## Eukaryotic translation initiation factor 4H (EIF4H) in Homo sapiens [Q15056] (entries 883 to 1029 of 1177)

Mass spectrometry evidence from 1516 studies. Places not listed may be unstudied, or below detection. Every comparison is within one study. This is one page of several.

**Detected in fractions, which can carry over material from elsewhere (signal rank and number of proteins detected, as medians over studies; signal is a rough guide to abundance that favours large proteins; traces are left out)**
- breast cancer cell lines, culture medium | #290 of 1500 (1 study)
- H1975 cells, culture medium | #270 of 1200 (1 study)
- HL-60 cells, nucleus | #330 of 1900 (1 study)
- engineered vascular tissue, soluble extract | #700 of 8100 (1 study)
- stomach, ultrafiltrate below 10 kDa | #320 of 1700 (1 study)
- BEAS-2B cells, cytoplasm | #490 of 3800 (1 study)
- fibroblasts, cytosol | #630 of 6100 (1 study)
- Jurkat cells, extracellular vesicles | #550 of 4600 (1 study)
- HEK293T cells, microsomes | #660 of 6400 (1 study)
- U937 cells, culture medium | #380 of 2100 (1 study)
- pancreatic cancer cell lines, culture medium | #540 of 4100 (1 study)
- KU812 cells, RNA-binding proteome | #320 of 1400 (1 study)
- pancreatic stellate cells, culture medium | #410 of 2100 (1 study)
- C-33 A cells, cytoplasm | #430 of 2300 (1 study)
- HCT116 cells, nucleoli | #280 of 970 (1 study)
- MIA PaCa-2 cells, culture medium | #470 of 2500 (1 study)
- iPSC-derived motor neurons, synaptosomes | #550 of 3300 (1 study)
- colorectal cancer cell lines, culture medium | #620 of 4100 (1 study)
- HEK293 cells, cytosol | #450 of 2200 (2 studies, 190 to 720)
- pancreatic ductal adenocarcinoma cells, secretome | #550 of 3100 (1 study)
- cancer-associated fibroblasts, culture medium | #630 of 4100 (1 study)
- HNSCC cell lines, culture medium | #540 of 3000 (1 study)
- HepG2 cells, culture medium | #330 of 1100 (1 study)
- blood plasma, depleted of abundant proteins | #470 of 2200 (1 study)
- HCT116 cells, cytoplasm | #550 of 3000 (2 studies, 460 to 640)
- fibroblasts, cytosol (Homo sapiens with Murine respirovirus) | #780 of 5900 (1 study)
- cerebral cortex, microvessels | #830 of 6100 (1 study)
- HEK293 cells, soluble fraction | #700 of 4300 (1 study)
- HCT116 cells, nucleus | #640 of 3500 (3 studies, 640 to 1300)
- U2OS cells, mitochondria-enriched membranes | #680 of 3900 (1 study)
- HBEC34-KT cells, culture medium | #410 of 1400 (1 study)
- Jurkat cells, SMA-resistant membranes | #430 of 1500 (1 study)
- hippocampus, lysis buffer extract | #740 of 4300 (1 study)
- virions (Zaire ebolavirus with Homo sapiens) | #650 of 3300 (1 study)
- THP-1 cells, culture medium | #510 of 2000 (1 study)
- liver, RIPA-insoluble fraction | #460 of 1600 (1 study)
- HT-29 cells, culture medium | #540 of 2200 (1 study)
- MDA-MB-231 cells, sheddome supernatant | #530 of 2100 (1 study)
- lung cancer cell lines, culture medium | #760 of 4100 (1 study)
- A549 cells, early endosomes (Homo sapiens with Influenza A virus) | #1000 of 7400 (1 study)
- cerebral cortex, sarkosyl-insoluble fraction | #520 of 1800 (1 study)
- apoptotic bodies, extracellular vesicles | #570 of 2200 (1 study)
- NB-EBC1 cells, plasma membrane | #870 of 5000 (1 study)
- ASC52telo cells, extracellular vesicles | #770 of 3700 (1 study)
- neuroblastoma xenograft, plasma membrane | #840 of 4400 (1 study)
- hippocampus, RIPA buffer extract | #830 of 4200 (1 study)
- fetal cortex cerebroids, cellular CHAPS-soluble fraction | #680 of 2700 (1 study)
- Huh7 cells, cytoplasm | #1000 of 5700 (1 study)
- aorta, whole extract | #590 of 2000 (1 study)
- seminal plasma, extracellular vesicles | #640 of 2200 (1 study)
- pancreatic cancer cell lines, nucleus | #710 of 2800 (1 study)
- angular gyrus, Sarkosyl-soluble fraction | #880 of 4000 (1 study)
- HCT116 cells, membranes | #850 of 3800 (1 study)
- HUVEC, culture medium | #780 of 3100 (1 study)
- BxPC-3 cells, culture medium | #730 of 2600 (1 study)
- HEK293F cells, nucleus | #1000 of 5100 (1 study)
- iPSC-derived cardiac fibroblast matrix, decellularized extracellular matrix | #1100 of 5700 (1 study)
- HEK293T cells, extracellular vesicles | #950 of 4200 (1 study)
- SH-SY5Y cells, mitochondria | #810 of 3000 (1 study)
- SK-N-BE(2)-C cells, plasma membrane | #1000 of 4900 (1 study)
- NGP cells, plasma membrane | #1100 of 5500 (1 study)
- A549 cells, late endosomes (Homo sapiens with Influenza A virus) | #1300 of 7200 (1 study)
- kidney organoids, cellular fraction | #970 of 4100 (1 study)
- retina, lysis buffer extract | #1000 of 4400 (1 study)
- KE-37 cells, centrosomes | #840 of 3000 (1 study)
- engineered vascular tissue, ECM-enriched extract (guanidine) | #1400 of 7800 (1 study)
- SW480 cells, culture medium | #1100 of 5100 (1 study)
- H1299 cells, nuclear inclusions | #930 of 3300 (1 study)
- U2OS cells, mitochondrial membranes | #980 of 3600 (1 study)
- retina, RIPA buffer extract | #1200 of 4600 (1 study)
- NBL-S cells, plasma membrane | #1300 of 4800 (1 study)
- IMR-5 cells, plasma membrane | #1300 of 4500 (1 study)
- LAPC-4 cells, extracellular vesicles | #1400 of 5600 (1 study)
- cerebral cortex, synaptoneurosomes | #1400 of 5400 (1 study)
- fibroblasts, organelles (Homo sapiens with Murine respirovirus) | #1700 of 6700 (1 study)
- spinal cord, synaptoneurosomes | #1600 of 5500 (1 study)

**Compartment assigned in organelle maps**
- cytosol | NCI-H1975 cells, NCI-H2009 cells, U2OS cells, SGBS adipocytes, SGBS preadipocytes
- cytosol, including cytoskeleton | HCC827 cells, MCF7 cells, NCI-H322 cells
- cytoplasm | MRC-5 cells, fibroblasts, liver

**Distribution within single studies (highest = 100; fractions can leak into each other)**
- haematopoietic and lymphoid cancer cell lines 100, kidney cancer cell lines 56, stomach cancer cell lines 55, skin cancer cell lines 54, down to biliary tract cancer cell lines 27
- RS4;11 cells 100, NB4 cells 77, U-937 cells 75, MM6 cells 75, down to HL-60 cells 28
- TANOUE cells 100, Jurkat cells 81, MOLT-4 cells 76, PF-382 cells 63, down to 380 cells 27
- HUVEC 100, iPSC-derived endothelial cells 71, induced pluripotent stem cells 21
- fractions of trophectoderm stem cells: whole 100, extracellular vesicles 21
- vertebra 100, skull 49, pelvis 35
- SNU-182 cells 100, SNU-387 cells 99, PH5CH hepatocytes 82, HLE cells 67, down to HepG2 cells 35
- SW1990 cells 100, AsPC-1 cells 45, PANC-1 cells 38, Panc 10.05 cells 32, down to HPAC cells 18
- SNU-182 cells 100, SNU-387 cells 99, PH5CH-LTm cells 82, PH5CH cells 81, down to HepG2 cells 35
- NCI-H1975 cells culture medium 100, NCI-H1437 cells culture medium 49, NCI-H23 cells culture medium 37
- SK-OV-3 cells 100, KURAMOCHI cells 71, CaOV3 cells 71, OVSAHO cells 62, down to NIH:OVCAR-3 cells 36
- NOMO-1 cells 100, K562 cells 46, MOLM-16 cells 39
- fractions of HEK293T cells: whole 100, microsomes 61, REEP5-positive ER membrane vesicles 32
- fractions of MDA-MB-231 cells: small extracellular vesicles 100, blebbisomes 59, large extracellular vesicles 59, motile vesicles 44

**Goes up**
- doxycycline-induced EWSR1-FLI1 knockdown vs untreated [human A673 Ewing sarcoma cells with doxycycline-inducible EWSR1-FLI1 shRNA]: 2.1× (n=3)
- TGS1 knockdown vs control shRNA [human acute myeloid leukaemia cells]: 2.3× (n=3)
- EBV infection (4 days) vs uninfected [primary B cells isolated from human peripheral blood and cultured]: 1.5× (n=3)
- EBV infection (7 days) vs uninfected [primary B cells isolated from human peripheral blood and cultured]: 1.6× (n=3)
- EBV infection (14 days) vs uninfected [primary B cells isolated from human peripheral blood and cultured]: 1.5× (n=3)
- RS-35d (20 µM, 24 h) vs DMSO vehicle [human BxPC-3 pancreatic ductal adenocarcinoma cells]: 1.5× (n=3)
- SARS-CoV-2 infection (24 h) vs mock [human Calu-3 cells]: 1.7× (n=3)
- 24 h after BCR stimulation vs before stimulation [primary chronic lymphocytic leukemia B cells from peripheral blood of patients, cultured ex vivo]: 1.6× (n=6)
- 48 h after BCR stimulation vs before stimulation [primary chronic lymphocytic leukemia B cells from peripheral blood of patients, cultured ex vivo]: 1.9× (n=6)
- 96 h after BCR stimulation vs before stimulation [primary chronic lymphocytic leukemia B cells from peripheral blood of patients, cultured ex vivo]: 1.9× (n=6)
- colorectal cancer tumor vs adjacent normal tissue [colon tissue from colorectal cancer patients]: 1.8× (n=45)
- 5 µM FRB44 vs untreated [patient-derived GNS166 glioma stem cells cultured as adherent neural stem cell cultures]: 1.5× (n=4)
- 5 µM FRB56 vs untreated [patient-derived GNS166 glioma stem cells cultured as adherent neural stem cell cultures]: 1.6× (n=4)
- gefitinib-resistant HCC827/GR vs parental HCC827 [human HCC827 lung adenocarcinoma cells]: 1.7× (n=3)
- Httex1 72Q-GFP vs GFP alone [urea-soluble insoluble fraction of human HEK293 cells transfected with huntingtin exon 1 constructs]: 2.6× (n=3)
- AAV5 triple transfection (72 h) vs mock transfection [human FreeStyle 293-F (HEK293) suspension cells]: 1.6× (n=3)
- HNF4A DNA-binding domain deletion vs wild type, at day 16 [immature hepatocytes (day 16 of differentiation) derived from human embryonic stem cells]: 2.1× (n=4)
- FAM134A/B/C, TEX264 and CCPG1 quintuple knockout vs wild type [day-12 induced neurons derived from human H9 embryonic stem cells]: 1.4× (n=3)
- iPSC-derived endothelial cells (day 21) vs undifferentiated iPSCs [human iPSC-derived endothelial cells vs human induced pluripotent stem cells]: 3.2× (n=3)
- erdafitinib-resistant vs parental [human JMSU1 bladder cancer cells]: 1.6× (n=3)
- severe alcohol-related hepatitis vs alcohol-related cirrhosis [RIPA-insoluble protein fraction of human liver tissue]: 4.2× (n=11)
- lung adenocarcinoma vs matched adjacent normal lung [surgically resected lung tissue from lung adenocarcinoma patients]: 2.2× (n=22)
- MDA-MB-231 triple-negative breast cancer cells vs non-tumorigenic MCF-10A cells [human MDA-MB-231 breast cancer cells vs human MCF-10A breast epithelial cells]: 1.7× (n=9)
- formalin-fixed paraffin-embedded vs fresh frozen preservation [WHO grade I meningioma tumour tissue from patients]: 2.2× (n=8)
- STAU1 knockdown vs control [human RD embryonal rhabdomyosarcoma cells]: 1.9× (n=3)
- 48 h after enzymatic dissociation vs undissociated monolayer [human induced pluripotent stem cell-derived retinal pigment epithelium monolayers]: 1.5× (n=3)

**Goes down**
- gefitinib (48 h) vs untreated, both with control siRNA [human A431 epidermoid carcinoma cells]: 1.4× (n=3)
- actinomycin D + nutlin-3a vs untreated [human A549 lung carcinoma cells (lysate)]: 2.4× (n=3)
- HIV-1 and SARS-CoV-2 co-infection vs mock [primary human brain astrocytes cultured from healthy cortical tissue]: 1.3× (n=3)
- adipogenic differentiation (14 days) vs undifferentiated [human bone marrow-derived mesenchymal stromal cells expanded in culture]: 2.5× (n=5)
- cortical organoids (BrainPhys medium) vs undifferentiated iPSCs [10-week cortical organoids differentiated from human induced pluripotent stem cells vs human induced pluripotent stem cells (UCLiOO017-A-1 line)]: 2.1× (n=3)
- STM METTL3 inhibitor vs DMSO [cultured human cells]: 1.5× (n=4)
- 14 days of differentiation (PBS) vs undifferentiated [human neural stem cells differentiated in culture for 14 days vs human neural stem cells in culture]: 2.6× (n=3)
- 30 days of differentiation vs undifferentiated stem cells [human neocortex-derived neuroepithelial stem cell cultures]: 2× (n=3)
- 60 days of differentiation vs undifferentiated stem cells [human neocortex-derived neuroepithelial stem cell cultures]: 4.4× (n=3)
- 90 days of differentiation vs undifferentiated stem cells [human neocortex-derived neuroepithelial stem cell cultures]: 2.2× (n=3)
- 120 days of differentiation vs undifferentiated stem cells [human neocortex-derived neuroepithelial stem cell cultures]: 1.9× (n=2)
- WEHI-092 (10 µM, 6 h) vs DMSO [human DLD-1 colorectal cancer cells]: 1.5× (n=5)
- WEHI-092 (6 h) vs DMSO [human DLD-1 colorectal adenocarcinoma cells]: 1.5× (n=5)
- Barrett's esophagus vs normal esophagus [esophageal biopsies from humans]: 5.5× (n=5)
- neoplastic parenchyma vs histologically healthy acinar parenchyma [microdissected parenchymal regions of pancreas from pancreatic ductal adenocarcinoma patients]: 1.9× (n=9)
- cerebral amyloid angiopathy vs non-demented controls (Braak 0-3) [frontal cortex tissue homogenates from human donors]: 1.8× (n=5)
- V8 protease (24 h) vs vehicle control [culture medium of human HaCaT keratinocytes]: quantified only in vehicle control (n=5)
- MG132 vs DMSO in cysteine-free medium [human HEK293T cells]: 1.6× (n=4)
- 14 days on 3D PDMS scaffolds vs day 0 [CD34-positive hematopoietic stem cells from mobilized peripheral blood of healthy donors, expanded in vitro]: 1.8× (n=4)
- day 12 of HC3X differentiation vs day 0 undifferentiated [human induced pluripotent stem cells undergoing hepatogenic differentiation]: 1.6× (n=4)
- day 20 of HC3X differentiation vs day 0 undifferentiated [human induced pluripotent stem cells undergoing hepatogenic differentiation]: 2.1× (n=4)
- venetoclax-azacitidine resistant subline vs parental [human HL-60 acute myeloid leukemia cells]: 1.5× (n=4)
- Torin2 (24 h) vs DMSO [human HMC3 microglial cells]: 2× (n=3)
- MERS-CoV infection (24 h) vs mock [human Huh7 hepatoma cells]: 1.5× (n=3)
- 10 µM DUBTAC A1 (48 h) vs DMSO [human Huh7 cells]: 1.6× (n=3)
- day 7 vs day 0 of differentiation [human imBMEP-A immortalized bone marrow erythroid progenitor cells]: 1.9× (n=8)
- Ngn2-induced neurons (18 days) vs hiPSCs [human hiPSC-derived Ngn2-induced neurons vs human hiPSCs]: 2× (n=2)
- 9 days of differentiation vs undifferentiated iPSCs [human iPSC-derived NGN2-induced glial-free excitatory neurons (igNeurons) differentiated from iPSCs]: 2.2× (n=3)